Title: Mus musculus KAT8 regulatory NSL complex subunit 1 (Kansl1)

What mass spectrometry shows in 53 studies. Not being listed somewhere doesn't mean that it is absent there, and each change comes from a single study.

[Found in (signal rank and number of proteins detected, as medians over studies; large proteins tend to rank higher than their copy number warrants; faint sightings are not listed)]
  MIN6 cells  no. 2000 of 8300 (1 study)
  activated B cells  no. 3300 of 7800 (2 studies, 3000 to 3600)
  embryonic stem cells  no. 3200 of 6400 (7 studies, 700 to 4900)
  naive CD4+ T cells  no. 2700 of 4500 (1 study)
  blood progenitor cells  no. 3800 of 8300 (1 study)
  cancer-associated fibroblasts  no. 3200 of 5500 (1 study)
  B cells  no. 3800 of 7000 (2 studies, 3600 to 3900)
  activated CD4+ T cells  no. 3300 of 4800 (1 study)
  CD4+ T cells  no. 4100 of 7200 (4 studies, 3900 to 4900)
  bone marrow-derived macrophages  no. 4400 of 8000 (2 studies, 4200 to 4600)
  microglia  no. 4300 of 7000 (3 studies, 4000 to 5400)
  NIH-3T3 cells  no. 3900 of 5700 (1 study)
  CD8+ T cells  no. 4400 of 6800 (5 studies, 3700 to 4800)
  ML-1 cells  no. 4500 of 7000 (1 study)
  J774A.1 cells  no. 4200 of 5900 (1 study)
  bone marrow inflammatory monocytes  no. 4400 of 6700 (1 study)
  pluripotent stem cells  no. 4800 of 7000 (1 study)
  T cells  no. 5100 of 7400 (1 study)
  Th2 cells  no. 5100 of 7200 (1 study)
  hepatoma cells  no. 5700 of 8600 (1 study)

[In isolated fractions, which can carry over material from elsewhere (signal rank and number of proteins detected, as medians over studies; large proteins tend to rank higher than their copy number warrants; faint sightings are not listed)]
  embryonic stem cells, nuclear extract  no. 1100 of 3800 (1 study)
  C2C12 cells, nucleus  no. 1600 of 5800 (1 study)
  embryonic stem cells, nucleus  no. 1800 of 6700 (1 study)

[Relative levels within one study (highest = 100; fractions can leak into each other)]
  fractions of neural stem cells: nucleus 100, whole 28, cytosol 8

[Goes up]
  PD184352 (2 uM) vs no inhibitor, both GP33-stimulated for 24 h [CD8 T cells sorted from lymph nodes of P14 TCR-transgenic mice after in vitro peptide stimulation]: 2.1-fold (n=3)
  Usp30 knockout vs wild type, both restimulated with anti-CD3 for 4.5 h plus cycloheximide [in vitro activated cytotoxic T lymphocytes from mouse, maintained in IL-2]: 1.9-fold (n=4)
  osmotic stress (sucrose 450 mosm/L, 24 h) vs control medium, both mock transfected [mouse embryonic fibroblast (MEF) cells]: 2.3-fold (n=5)

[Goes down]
  TLR9 ligand added vs none, in wild-type B cells stimulated with anti-IgM and anti-CD40 [splenic CD23+ B cells from mice, purified and stimulated in vitro]: 1.7-fold (n=4)
  TLR9 ligand added vs none, in Rock1 knockout B cells stimulated with anti-IgM and anti-CD40 [splenic CD23+ B cells from mice, purified and stimulated in vitro]: 1.7-fold (n=4)
  anti-IgM (40 h) vs naive [B cells purified from lymph nodes of adult C57BL/6 mice]: 1.8-fold (n=3)
  anti-IgM + anti-CD40 (40 h) vs naive [B cells purified from lymph nodes of adult C57BL/6 mice]: 1.7-fold (n=3)
  Compound 27 Elovl1 inhibitor (7 days) vs vehicle [membrane fraction of bone marrow cells from INR leukemic mice co-cultured with bone marrow endothelial cells]: 2.5-fold (n=3)
  IgE, IL-4 and IL-33 vs untreated [cultured primary mouse mast cells]: 1.6-fold (n=4)

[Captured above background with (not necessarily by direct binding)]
  wild-type Emu enhancer bait vs Emu enhancer with reversed CORE sequence bait [DNA pull-downs from nuclear extracts of mouse 38B9 pre-B lymphoma cells]: 2.3-fold (n=6)
  CBX7-TAF3 dual reader-BASU pull-down vs nuclear BASU alone [streptavidin pull-downs of nuclear lysates from mouse embryonic stem cells expressing BASU-tagged constructs]: 4.1-fold (n=4)
  TAF3 reader-BASU pull-down vs nuclear BASU alone [streptavidin pull-downs of nuclear lysates from mouse embryonic stem cells expressing BASU-tagged constructs]: 12-fold (n=4)
  H3K9me3-targeted ProtA-Turbo vs IgG-targeted control, in Suv39h wild-type cells [streptavidin pull-downs after antibody-targeted ProtA-Turbo biotinylation in mouse embryonic stem cells]: 2.3-fold (n=2)
  anti-PER2 immunoprecipitation vs IgG control, wild-type extract [immunoprecipitates from liver nuclear extracts of mice]: quantified only in PER2 IP wild-type (n=2)
  anti-PER2 immunoprecipitation from wild-type vs Per1/2 knockout extract [immunoprecipitates from liver nuclear extracts of mice]: quantified only in PER2 IP wild-type (n=2)

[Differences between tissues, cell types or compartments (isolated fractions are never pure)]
  nucleus vs whole cell input [mouse neural stem cells]: 3.6-fold higher (n=4)
  nucleus vs cytosol [mouse neural stem cells]: 12-fold higher (n=4)

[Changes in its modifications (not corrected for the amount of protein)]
  S1013 phosphorylation (UID5502): 0.1 Gy X-rays vs unirradiated, 0.5 h after irradiation [mouse IB10 embryonic stem cells]: 1.8-fold lower (n=6)
  S249 phosphorylation (Q80TG1): ruxolitinib and EPO vs EPO alone, wild-type JAK2 [mouse Ba/F3 pro-B cells expressing JAK2]: 2.1-fold lower (n=4)
  S249 phosphorylation (Q80TG1): 32 °C vs 37 °C, both in 350 mOsm/l medium [quiescent primary lung fibroblasts from mice, grown to confluence in culture]: 1.3-fold lower (n=2)
  S922 phosphorylation (Q80TG1): insulin (100 nM, 10 min) vs no insulin, in control cells [mouse 3T3-L1 adipocytes differentiated in culture]: 1.6-fold lower (n=6)
  S922 phosphorylation (Q80TG1): insulin (100 nM, 10 min) vs no insulin, in dexamethasone-treated cells [mouse 3T3-L1 adipocytes differentiated in culture]: 1.7-fold lower (n=4)
  S925 phosphorylation (Q80TG1): ruxolitinib and EPO vs EPO alone, wild-type JAK2 [mouse Ba/F3 pro-B cells expressing JAK2]: 1.7-fold higher (n=4)
  S946 phosphorylation (Q80TG1): pilocarpine-induced status epilepticus vs mock treatment, both 4 h after, diazepam given to both [hippocampus of adult male C57BL/6N mice]: 1.4-fold lower (n=4)
  T934 phosphorylation (Q80TG1): MEK inhibitor vs DMSO [mouse Ba/F3 pro-B cells expressing JAK2 V617F]: quantified only in DMSO (n=4)